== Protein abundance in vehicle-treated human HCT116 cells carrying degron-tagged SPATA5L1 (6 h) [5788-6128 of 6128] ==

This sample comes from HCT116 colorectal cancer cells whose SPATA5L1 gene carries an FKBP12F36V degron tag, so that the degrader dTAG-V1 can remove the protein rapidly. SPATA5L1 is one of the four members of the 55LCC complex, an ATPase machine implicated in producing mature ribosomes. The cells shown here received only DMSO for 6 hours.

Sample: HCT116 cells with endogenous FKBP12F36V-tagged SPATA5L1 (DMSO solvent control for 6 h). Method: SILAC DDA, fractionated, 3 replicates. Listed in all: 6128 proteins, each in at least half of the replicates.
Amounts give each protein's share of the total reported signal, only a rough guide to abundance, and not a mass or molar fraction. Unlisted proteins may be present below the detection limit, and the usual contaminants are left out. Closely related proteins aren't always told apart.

5788. Constitutive coactivator of peroxisome proliferator-activated receptor gamma (FAM120B): 1.9 ppm
5789. Catechol O-methyltransferase domain-containing protein 1 (COMTD1): 1.9 ppm
5790. Ubiquitin carboxyl-terminal hydrolase 42 (USP42): 1.9 ppm
5791. Uncharacterized protein MISP3 (MISP3): 1.9 ppm
5792. Sorting nexin-33 (SNX33): 1.9 ppm
5793. Dyslexia-associated protein KIAA0319-like protein (KIAA0319L): 1.9 ppm
5794. Tribbles homolog 3 (TRIB3): 1.9 ppm
5795. Dysbindin domain-containing protein 1 (DBNDD1): 1.9 ppm
5796. T-complex protein 11-like protein 1 (TCP11L1): 1.9 ppm
5797. Centrosomal protein of 95 kDa (CEP95): 1.9 ppm
5798. Carboxyl-terminal PDZ ligand of neuronal nitric oxide synthase protein (NOS1AP): 1.9 ppm
5799. Leukocyte receptor cluster member 1 (LENG1): 1.9 ppm
5800. CAAX prenyl protease 2 (RCE1): 1.9 ppm
5801. Cyclin-Y-like protein 1 (CCNYL1): 1.9 ppm
5802. Zinc finger and SCAN domain-containing protein 26 (ZSCAN26): 1.9 ppm
5803. Max-binding protein MNT (MNT): 1.9 ppm
5804. Zinc finger protein 771 (ZNF771): 1.9 ppm
5805. Coagulation factor X (F10): 1.9 ppm
5806. Protein YIPF2 (YIPF2): 1.9 ppm
5807. Ubiquinol-cytochrome c reductase complex assembly factor 4 (UQCC4): 1.9 ppm
5808. Inositol 1,4,5-trisphosphate-gated calcium channel ITPR1 (ITPR1): 1.9 ppm
5809. Methylsterol monooxygenase 1 (MSMO1): 1.9 ppm
5810. ETS domain-containing protein Elk-1 (ELK1): 1.9 ppm
5811. Protein FAM76A (FAM76A): 1.8 ppm
5812. Diphthine methyltransferase (DPH7): 1.8 ppm
5813. Selenoprotein N (SELENON): 1.8 ppm
5814. Zinc finger protein 8 (ZNF8): 1.8 ppm
5815. Complexin-1 (CPLX1): 1.8 ppm
5816. Putative RNA-binding protein 15B (RBM15B): 1.8 ppm
5817. RAC-beta serine/threonine-protein kinase (AKT2): 1.8 ppm
5818. Ribonuclease P protein subunit p25 (RPP25): 1.8 ppm
5819. Selenocysteine insertion sequence-binding protein 2 (SECISBP2): 1.8 ppm
5820. Tetratricopeptide repeat protein 39C (TTC39C): 1.8 ppm
5821. Lysophosphatidic acid phosphatase type 6 (ACP6): 1.8 ppm
5822. 3',5'-cyclic-AMP phosphodiesterase 4A (PDE4A): 1.8 ppm
5823. Proline-rich protein 14 (PRR14): 1.8 ppm
5824. Synaptotagmin-like protein 4 (SYTL4): 1.8 ppm
5825. CD320 antigen (CD320): 1.8 ppm
5826. Alpha-1,3-mannosyl-glycoprotein 4-beta-N-acetylglucosaminyltransferase B (MGAT4B): 1.7 ppm
5827. Refilin-B (RFLNB): 1.7 ppm
5828. Coiled-coil domain-containing protein 127 (CCDC127): 1.7 ppm
5829. BTB/POZ domain-containing protein 2 (BTBD2): 1.7 ppm
5830. Lysine-specific demethylase 4B (KDM4B): 1.7 ppm
5831. N-acetylgalactosamine-6-sulfatase (GALNS): 1.7 ppm
5832. Protein NPAT (NPAT): 1.7 ppm
5833. Protein lin-52 homolog (LIN52): 1.7 ppm
5834. Zinc finger protein with KRAB and SCAN domains 8 (ZKSCAN8): 1.7 ppm
5835. Peroxisomal ATPase PEX1 (PEX1): 1.7 ppm
5836. Vacuolar fusion protein MON1 homolog B (MON1B): 1.7 ppm
5837. Peroxisomal membrane protein PMP34 (SLC25A17): 1.7 ppm
5838. Mitochondrial enolase superfamily member 1 (ENOSF1): 1.7 ppm
5839. PHD finger protein 12 (PHF12): 1.7 ppm
5840. Myosin regulatory light polypeptide 9 (MYL9): 1.7 ppm
5841. C2 domain-containing protein 5 (C2CD5): 1.7 ppm
5842. Epithelial discoidin domain-containing receptor 1 (DDR1): 1.7 ppm
5843. Phosphoinositide 3-kinase adapter protein 1 (PIK3AP1): 1.7 ppm
5844. SH2 domain-containing adapter protein B (SHB): 1.7 ppm
5845. Repressor of RNA polymerase III transcription MAF1 homolog (MAF1): 1.7 ppm
5846. Calcium uniporter regulatory subunit MCUb, mitochondrial (MCUB): 1.7 ppm
5847. Protein KHNYN (KHNYN): 1.7 ppm
5848. Zinc finger C3H1 domain-containing protein (ZFC3H1): 1.6 ppm
5849. Upstream stimulatory factor 1 (USF1): 1.6 ppm
5850. Phospholipid scramblase 1 (PLSCR1): 1.6 ppm
5851. Insulin gene enhancer protein ISL-2 (ISL2): 1.6 ppm
5852. Prostate tumor-overexpressed gene 1 protein (PTOV1): 1.6 ppm
5853. Pleckstrin homology-like domain family A member 1 (PHLDA1): 1.6 ppm
5854. Histone-lysine N-methyltransferase SETMAR (SETMAR): 1.6 ppm
5855. Galectin-8 (LGALS8): 1.6 ppm
5856. Cytoplasmic dynein 2 intermediate chain 2 (DYNC2I2): 1.6 ppm
5857. Sorting nexin-14 (SNX14): 1.6 ppm
5858. F-box/WD repeat-containing protein 9 (FBXW9): 1.6 ppm
5859. IQ domain-containing protein E (IQCE): 1.6 ppm
5860. ER degradation-enhancing alpha-mannosidase-like protein 3 (EDEM3): 1.6 ppm
5861. Zinc finger protein Rlf (RLF): 1.6 ppm
5862. Nuclear factor of activated T-cells, cytoplasmic 2 (NFATC2): 1.6 ppm
5863. Bridge-like lipid transfer protein family member 1 (BLTP1): 1.6 ppm
5864. SRC kinase signaling inhibitor 1 (SRCIN1): 1.6 ppm
5865. GDNF-inducible zinc finger protein 1 (GZF1): 1.6 ppm
5866. Zinc finger protein 460 (ZNF460): 1.6 ppm
5867. Tubulin beta-1 chain (TUBB1): 1.6 ppm
5868. Mitogen-activated protein kinase kinase kinase 4 (MAP3K4): 1.6 ppm
5869. Attractin (ATRN): 1.5 ppm
5870. NAD-dependent protein deacetylase sirtuin-2 (SIRT2): 1.5 ppm
5871. Nicotinamide/nicotinic acid mononucleotide adenylyltransferase 3 (NMNAT3): 1.5 ppm
5872. Male-enhanced antigen 1 (MEA1): 1.5 ppm
5873. Tumor necrosis factor receptor superfamily member 10D (TNFRSF10D): 1.5 ppm
5874. Trafficking protein particle complex subunit 11 (TRAPPC11): 1.5 ppm
5875. Target of rapamycin complex 2 subunit MAPKAP1 (MAPKAP1): 1.5 ppm
5876. Rap1 GTPase-activating protein 1 (RAP1GAP): 1.5 ppm
5877. Proteolipid protein 2 (PLP2): 1.5 ppm
5878. Beta-parvin (PARVB): 1.5 ppm
5879. Ankyrin repeat domain-containing protein 10 (ANKRD10): 1.5 ppm
5880. RNA-binding protein with multiple splicing (RBPMS): 1.5 ppm
5881. Ribosomal oxygenase 1 (RIOX1): 1.5 ppm
5882. N-acylneuraminate-9-phosphatase (NANP): 1.5 ppm
5883. Ras GTPase-activating protein 2 (RASA2): 1.5 ppm
5884. Probable ubiquitin carboxyl-terminal hydrolase MINDY-4 (MINDY4): 1.5 ppm
5885. Cyclic AMP-dependent transcription factor ATF-7 (ATF7): 1.5 ppm
5886. Low density lipoprotein receptor adapter protein 1 (LDLRAP1): 1.5 ppm
5887. Tetratricopeptide repeat protein 21B (TTC21B): 1.5 ppm
5888. Protein FAM210B, mitochondrial (FAM210B): 1.5 ppm
5889. RNA-binding protein 41 (RBM41): 1.5 ppm
5890. 2-oxoglutarate and iron-dependent oxygenase domain-containing protein 2 (OGFOD2): 1.5 ppm
5891. Methyltransferase-like 26 (METTL26): 1.4 ppm
5892. Protein spire homolog 1 (SPIRE1): 1.4 ppm
5893. Cilia- and flagella-associated protein 418 (CFAP418): 1.4 ppm
5894. Putative Polycomb group protein ASXL2 (ASXL2): 1.4 ppm
5895. CST complex subunit STN1 (STN1): 1.4 ppm
5896. PRKR-interacting protein 1 (PRKRIP1): 1.4 ppm
5897. Ubiquinol-cytochrome-c reductase complex assembly factor 3 (UQCC3): 1.4 ppm
5898. Proto-oncogene c-Rel (REL): 1.4 ppm
5899. Kinesin-like protein KIF18A (KIF18A): 1.4 ppm
5900. N-myc-interactor (NMI): 1.4 ppm
5901. Ras-related protein Rab-38 (RAB38): 1.4 ppm
5902. Phospholipid phosphatase 1 (PLPP1): 1.4 ppm
5903. Segment polarity protein dishevelled homolog DVL-3 (DVL3): 1.4 ppm
5904. Monocarboxylate transporter 10 (SLC16A10): 1.4 ppm
5905. Tetratricopeptide repeat protein 38 (TTC38): 1.4 ppm
5906. BTB/POZ domain-containing protein KCTD9 (KCTD9): 1.4 ppm
5907. Homocysteine-responsive endoplasmic reticulum-resident ubiquitin-like domain member 1 protein (HERPUD1): 1.4 ppm
5908. UDP-N-acetylglucosamine--dolichyl-phosphate N-acetylglucosaminephosphotransferase (DPAGT1): 1.4 ppm
5909. Ubiquitin carboxyl-terminal hydrolase 30 (USP30): 1.4 ppm
5910. Scaffold attachment factor B2 (SAFB2): 1.4 ppm
5911. Sodium-coupled neutral amino acid transporter 7 (SLC38A7): 1.4 ppm
5912. All trans-polyprenyl-diphosphate synthase PDSS1 (PDSS1): 1.4 ppm
5913. Solute carrier family 4 member 11 (SLC4A11): 1.4 ppm
5914. Protein bicaudal D homolog 1 (BICD1): 1.4 ppm
5915. Centrosomal AT-AC splicing factor (CENATAC): 1.4 ppm
5916. DnaJ homolog subfamily B member 2 (DNAJB2): 1.4 ppm
5917. Chondroitin sulfate glucuronyltransferase (CHPF2): 1.4 ppm
5918. Pre-rRNA-processing protein TSR2 homolog (TSR2): 1.4 ppm
5919. Nuclear prelamin A recognition factor (NARF): 1.4 ppm
5920. Ligand dependent nuclear receptor corepressor (LCOR): 1.4 ppm
5921. Small VCP/p97-interacting protein (SVIP): 1.4 ppm
5922. Transmembrane protein 51 (TMEM51): 1.4 ppm
5923. Transmembrane protein 168 (TMEM168): 1.3 ppm
5924. Cytosolic carboxypeptidase 1 (AGTPBP1): 1.3 ppm
5925. Cytochrome c oxidase assembly protein COX18, mitochondrial (COX18): 1.3 ppm
5926. Polypeptide N-acetylgalactosaminyltransferase 12 (GALNT12): 1.3 ppm
5927. Myotubularin-related protein 9 (MTMR9): 1.3 ppm
5928. Mitogen-activated protein kinase kinase kinase kinase 3 (MAP4K3): 1.3 ppm
5929. Transcriptional repressor NF-X1 (NFX1): 1.3 ppm
5930. Helicase ARIP4 (RAD54L2): 1.3 ppm
5931. Kelch-like protein 36 (KLHL36): 1.3 ppm
5932. von Willebrand factor A domain-containing protein 5A (VWA5A): 1.3 ppm
5933. Retinoblastoma-like protein 2 (RBL2): 1.3 ppm
5934. E3 ubiquitin-protein ligase RNF187 (RNF187): 1.3 ppm
5935. TRAF-interacting protein with FHA domain-containing protein A (TIFA): 1.3 ppm
5936. Sentrin-specific protease 5 (SENP5): 1.3 ppm
5937. Calcium release-activated calcium channel protein 1 (ORAI1): 1.3 ppm
5938. Induced myeloid leukemia cell differentiation protein Mcl-1 (MCL1): 1.3 ppm
5939. Glycerol-3-phosphate acyltransferase 2, mitochondrial (GPAT2): 1.3 ppm
5940. Zinc finger TRAF-type-containing protein 1 (ZFTRAF1): 1.3 ppm
5941. Small integral membrane protein 13 (SMIM13): 1.3 ppm
5942. Kinesin-associated protein 3 (KIFAP3): 1.3 ppm
5943. Protein cordon-bleu (COBL): 1.3 ppm
5944. SWI/SNF-related matrix-associated actin-dependent regulator of chromatin subfamily A member 2 (SMARCA2): 1.3 ppm
5945. tRNA wybutosine-synthesizing protein 4 (LCMT2): 1.3 ppm
5946. Dual specificity protein phosphatase 5 (DUSP5): 1.3 ppm
5947. HLA class II histocompatibility antigen, DRB1 beta chain (HLA-DRB1): 1.3 ppm
5948. Trafficking protein particle complex subunit 5 (TRAPPC5): 1.3 ppm
5949. Sterol regulatory element-binding protein cleavage-activating protein (SCAP): 1.2 ppm
5950. Tumor necrosis factor receptor superfamily member 6B (TNFRSF6B): 1.2 ppm
5951. Argininosuccinate lyase (H7C0S8): 1.2 ppm
5952. Polyamine deacetylase HDAC10 (HDAC10): 1.2 ppm
5953. RecQ-mediated genome instability protein 2 (RMI2): 1.2 ppm
5954. DDB1- and CUL4-associated factor 10 (DCAF10): 1.2 ppm
5955. F-box DNA helicase 1 (FBH1): 1.2 ppm
5956. Arf-GAP with GTPase, ANK repeat and PH domain-containing protein 1 (AGAP1): 1.2 ppm
5957. Protein rogdi homolog (ROGDI): 1.2 ppm
5958. Probable arginine--tRNA ligase, mitochondrial (RARS2): 1.2 ppm
5959. Single-stranded DNA-binding protein 4 (SSBP4): 1.2 ppm
5960. Ubiquitin domain-containing protein 1 (UBTD1): 1.2 ppm
5961. Lysine-specific demethylase 6B (KDM6B): 1.2 ppm
5962. tRNA 2'-phosphotransferase 1 (TRPT1): 1.2 ppm
5963. Inositol-trisphosphate 3-kinase A (ITPKA): 1.2 ppm
5964. Guanine nucleotide exchange factor DBS (MCF2L): 1.2 ppm
5965. Hereditary hemochromatosis protein (HFE): 1.2 ppm
5966. Protein MCM10 homolog (MCM10): 1.2 ppm
5967. FHF complex subunit HOOK-interacting protein 1A (FHIP1A): 1.2 ppm
5968. CBP80/20-dependent translation initiation factor (CTIF): 1.2 ppm
5969. Short transient receptor potential channel 4-associated protein (TRPC4AP): 1.2 ppm
5970. CD82 antigen (CD82): 1.2 ppm
5971. Transcriptional repressor RHIT (ZNF205): 1.1 ppm
5972. Myopalladin (MYPN): 1.1 ppm
5973. DNA polymerase iota (POLI): 1.1 ppm
5974. HAUS augmin-like complex subunit 7 (HAUS7): 1.1 ppm
5975. Methionine-R-sulfoxide reductase B3 (MSRB3): 1.1 ppm
5976. Collagen alpha-1(XVIII) chain (COL18A1): 1.1 ppm
5977. Afadin- and alpha-actinin-binding protein (SSX2IP): 1.1 ppm
5978. Protein YIPF1 (YIPF1): 1.1 ppm
5979. Sulfotransferase 2B1 (SULT2B1): 1.1 ppm
5980. Adenylosuccinate synthetase isozyme 1 (ADSS1): 1.1 ppm
5981. Protein phosphatase 1 regulatory subunit 14C (PPP1R14C): 1.1 ppm
5982. Serine/threonine-protein kinase ULK3 (ULK3): 1.1 ppm
5983. Dymeclin (DYM): 1.1 ppm
5984. BTB/POZ domain-containing protein KCTD3 (KCTD3): 1.1 ppm
5985. Equilibrative nucleoside transporter 2 (SLC29A2): 1.1 ppm
5986. Serine/arginine-rich splicing factor 8 (SRSF8): 1.1 ppm
5987. F-box/SPRY domain-containing protein 1 (FBXO45): 1.1 ppm
5988. Synaptojanin-1 (SYNJ1): 1.1 ppm
5989. GAS2-like protein 1 (GAS2L1): 1.1 ppm
5990. Aldehyde dehydrogenase family 3 member B1 (ALDH3B1): 1.1 ppm
5991. Succinate dehydrogenase assembly factor 4, mitochondrial (SDHAF4): 1.1 ppm
5992. PRKCA-binding protein (PICK1): 1.1 ppm
5993. Peroxisomal membrane protein 2 (PXMP2): 1.1 ppm
5994. Solute carrier family 35 member B1 (SLC35B1): 1.1 ppm
5995. Nectin-1 (NECTIN1): 1.1 ppm
5996. Rho guanine nucleotide exchange factor 4 (ARHGEF4): 1.1 ppm
5997. Serine/threonine-protein kinase/endoribonuclease IRE1 (ERN1): 1 ppm
5998. AP-4 complex subunit mu-1 (AP4M1): 1 ppm
5999. Uncharacterized protein C14orf119 (C14orf119): 1 ppm
6000. Intermembrane lipid transfer protein VPS13A (VPS13A): 1 ppm
6001. Sentrin-specific protease 6 (SENP6): 1 ppm
6002. Rho GTPase-activating protein 32 (ARHGAP32): 1 ppm
6003. Phosphatidylinositol 4-kinase type 2-beta (PI4K2B): 1 ppm
6004. cAMP-dependent protein kinase inhibitor beta (PKIB): 1 ppm
6005. Gem-associated protein 8 (GEMIN8): 0.97 ppm
6006. Alpha-actinin-2 (ACTN2): 0.97 ppm
6007. Ubiquitin carboxyl-terminal hydrolase MINDY-2 (MINDY2/MINDY1): 0.96 ppm
6008. Cysteine-rich PDZ-binding protein (CRIPT): 0.96 ppm
6009. Zinc finger protein 827 (ZNF827): 0.96 ppm
6010. Calcium-binding and coiled-coil domain-containing protein 1 (CALCOCO1): 0.96 ppm
6011. Interleukin-1 receptor-associated kinase 1 (IRAK1): 0.95 ppm
6012. NEDD4-binding protein 2-like 2 (N4BP2L2): 0.95 ppm
6013. MAU2 chromatid cohesion factor homolog (MAU2): 0.95 ppm
6014. Polyamine-transporting ATPase 13A2 (ATP13A2): 0.94 ppm
6015. ER degradation-enhancing alpha-mannosidase-like protein 2 (EDEM2): 0.94 ppm
6016. NF-kappa-B inhibitor epsilon (NFKBIE): 0.93 ppm
6017. Rho GTPase-activating protein 19 (ARHGAP19): 0.93 ppm
6018. Glycerol-3-phosphate acyltransferase 1, mitochondrial (GPAM): 0.92 ppm
6019. Microtubule-associated serine/threonine-protein kinase 3 (MAST3): 0.92 ppm
6020. ERO1-like protein beta (ERO1B): 0.92 ppm
6021. Zinc finger protein 646 (ZNF646): 0.92 ppm
6022. Folylpolyglutamate synthase, mitochondrial (FPGS): 0.91 ppm
6023. REST corepressor 2 (RCOR2): 0.91 ppm
6024. Ubiquitin-like protein 3 (UBL3): 0.89 ppm
6025. FXYD domain-containing ion transport regulator 6 (FXYD6): 0.87 ppm
6026. RAD51-associated protein 1 (RAD51AP1): 0.87 ppm
6027. Piezo-type mechanosensitive ion channel component 1 (PIEZO1): 0.86 ppm
6028. Aryl hydrocarbon receptor (AHR): 0.84 ppm
6029. Polypeptide N-acetylgalactosaminyltransferase 6 (GALNT6): 0.84 ppm
6030. SPRY domain-containing protein 3 (SPRYD3): 0.84 ppm
6031. Zinc finger protein 264 (ZNF264): 0.82 ppm
6032. Atlastin-1 (ATL1): 0.82 ppm
6033. Dematin (DMTN): 0.82 ppm
6034. Protein zer-1 homolog (ZER1): 0.82 ppm
6035. N(4)-(beta-N-acetylglucosaminyl)-L-asparaginase (AGA): 0.81 ppm
6036. Sentrin-specific protease 1 (SENP1): 0.8 ppm
6037. PHD finger protein 10 (PHF10): 0.8 ppm
6038. Trimethyllysine dioxygenase, mitochondrial (TMLHE): 0.8 ppm
6039. Inhibitor of growth protein 1 (ING1): 0.8 ppm
6040. Sorting nexin-16 (SNX16): 0.8 ppm
6041. F-box/LRR-repeat protein 15 (FBXL15): 0.79 ppm
6042. Trafficking protein particle complex subunit 6A (TRAPPC6A): 0.79 ppm
6043. Bromodomain-containing protein 9 (BRD9): 0.78 ppm
6044. Solute carrier family 12 member 6 (SLC12A6): 0.77 ppm
6045. Iron-sulfur cluster transfer protein NUBPL (NUBPL): 0.77 ppm
6046. WD repeat-containing protein WRAP73 (WRAP73): 0.76 ppm
6047. Myomesin-1 (MYOM1): 0.74 ppm
6048. UBX domain-containing protein 8 (UBXN8): 0.73 ppm
6049. Thrombospondin-1 (THBS1): 0.73 ppm
6050. Transcription factor IIIB 90 kDa subunit (BRF1): 0.72 ppm
6051. DDB1- and CUL4-associated factor 5 (DCAF5): 0.71 ppm
6052. Cytosolic arginine sensor for mTORC1 subunit 2 (CASTOR2/CASTOR1): 0.7 ppm
6053. Cerebral cavernous malformations 2 protein (CCM2): 0.7 ppm
6054. Nocturnin (NOCT): 0.69 ppm
6055. Nuclear envelope phosphatase-regulatory subunit 1 (CNEP1R1): 0.69 ppm
6056. FYVE, RhoGEF and PH domain-containing protein 6 (FGD6): 0.69 ppm
6057. Myelin regulatory factor (MYRF): 0.68 ppm
6058. Outer dense fiber protein 2 (ODF2): 0.68 ppm
6059. FK506-binding protein-like (FKBPL): 0.68 ppm
6060. Transmembrane protein 183A (TMEM183A): 0.68 ppm
6061. Ankyrin repeat and SOCS box protein 3 (ASB3): 0.68 ppm
6062. Cysteine-rich DPF motif domain-containing protein 1 (CDPF1): 0.68 ppm
6063. Decapping and exoribonuclease protein (DXO): 0.67 ppm
6064. Glutathione hydrolase 7 (GGT7): 0.67 ppm
6065. Kynureninase (KYNU): 0.67 ppm
6066. UPF0415 protein C7orf25 (C7orf25): 0.67 ppm
6067. WD repeat-containing protein 25 (WDR25): 0.66 ppm
6068. Tumor protein p73 (TP73): 0.65 ppm
6069. Phosphoethanolamine/phosphocholine phosphatase (PHOSPHO1): 0.65 ppm
6070. Frizzled-7 (FZD7): 0.65 ppm
6071. Protein AF-17 (MLLT6): 0.65 ppm
6072. Threonine--tRNA ligase 2, cytoplasmic (TARS3): 0.64 ppm
6073. Prickle planar cell polarity protein 3 (PRICKLE3): 0.63 ppm
6074. Vesicle transport protein SFT2C (SFT2D3): 0.63 ppm
6075. CKLF-like MARVEL transmembrane domain-containing protein 6 (CMTM6): 0.62 ppm
6076. Solute carrier family 41 member 3 (SLC41A3): 0.62 ppm
6077. Proprotein convertase subtilisin/kexin type 9 (PCSK9): 0.61 ppm
6078. Mothers against decapentaplegic homolog 1 (SMAD1): 0.61 ppm
6079. Ubiquitin carboxyl-terminal hydrolase 37 (USP37): 0.6 ppm
6080. Very large A-kinase anchor protein (CRYBG3): 0.59 ppm
6081. cGMP-dependent protein kinase 1 (PRKG1): 0.56 ppm
6082. Phosphatase and actin regulator 2 (PHACTR2): 0.55 ppm
6083. Rho GDP-dissociation inhibitor 2 (ARHGDIB): 0.55 ppm
6084. Potassium channel subfamily K member 1 (KCNK1): 0.54 ppm
6085. MORF4 family associated protein 1 like 2 (MRFAP1L2): 0.53 ppm
6086. Protein Abitram (ABITRAM): 0.51 ppm
6087. SAM and SH3 domain-containing protein 1 (SASH1): 0.51 ppm
6088. GPN-loop GTPase 3 (GPN3): 0.5 ppm
6089. Circadian locomoter output cycles protein kaput (CLOCK): 0.49 ppm
6090. Protein SLX4IP (SLX4IP): 0.48 ppm
6091. Kinesin-like protein KIF13A (KIF13A): 0.47 ppm
6092. DNA repair protein RAD51 homolog 2 (RAD51B): 0.45 ppm
6093. GRAM domain-containing protein 4 (GRAMD4): 0.45 ppm
6094. SEC14-like protein 1 (SEC14L1): 0.45 ppm
6095. Zinc finger protein 616 (ZNF616): 0.45 ppm
6096. Centriole, cilia and spindle-associated protein (CCSAP): 0.44 ppm
6097. Differentially expressed in FDCP 8 homolog (DEF8): 0.44 ppm
6098. X-linked retinitis pigmentosa GTPase regulator (RPGR): 0.43 ppm
6099. Kelch-like protein 26 (KLHL26): 0.43 ppm
6100. Polypeptide N-acetylgalactosaminyltransferase 4 (GALNT4): 0.43 ppm
6101. DNA-(apurinic or apyrimidinic site) endonuclease 2 (APEX2): 0.42 ppm
6102. Glucose-fructose oxidoreductase domain-containing protein 2 (GFOD2): 0.42 ppm
6103. ER lumen protein-retaining receptor 3 (KDELR3): 0.42 ppm
6104. E3 ubiquitin-protein ligase Praja-2 (PJA2): 0.39 ppm
6105. BTB/POZ domain-containing protein 10 (BTBD10): 0.38 ppm
6106. Copper-transporting ATPase 2 (ATP7B): 0.35 ppm
6107. Zinc finger and BTB domain-containing protein 1 (ZBTB1): 0.35 ppm
6108. Uncharacterized protein C1orf226 (C1orf226): 0.35 ppm
6109. T-box transcription factor TBX3 (TBX3): 0.34 ppm
6110. RNA pseudouridylate synthase domain-containing protein 1 (RPUSD1): 0.34 ppm
6111. TNF receptor-associated factor 3 (TRAF3): 0.33 ppm
6112. Sarcoplasmic/endoplasmic reticulum calcium ATPase regulator ARLN (ARLN): 0.3 ppm
6113. Transcription factor E2-alpha (TCF3): 0.29 ppm
6114. X-box-binding protein 1 (XBP1): 0.29 ppm
6115. Regulator of telomere elongation helicase 1 (RTEL1): 0.29 ppm
6116. Mitogen-activated protein kinase kinase kinase 6 (MAP3K6): 0.28 ppm
6117. Mitogen-activated protein kinase-binding protein 1 (MAPKBP1): 0.26 ppm
6118. Zinc finger protein 544 (ZNF544): 0.23 ppm
6119. Uronyl 2-sulfotransferase (UST): 0.23 ppm
6120. Neuromedin-U (NMU): 0.22 ppm
6121. Ubiquitin carboxyl-terminal hydrolase 54 (USP54): 0.21 ppm
6122. E3 ubiquitin-protein ligase rififylin (RFFL): 0.2 ppm
6123. Endoribonuclease ZC3H12A (ZC3H12A/ZC3H12B/ZC3H12C): 0.19 ppm
6124. N-lysine methyltransferase KMT5A (KMT5A): 0.17 ppm
6125. S-phase kinase-associated protein 2 (SKP2): 0.13 ppm
6126. Apolipoprotein E (APOE): 0.12 ppm
6127. Girdin (CCDC88A): 0.11 ppm
6128. Transcription initiation factor TFIID subunit 11 (TAF11): 0.1 ppm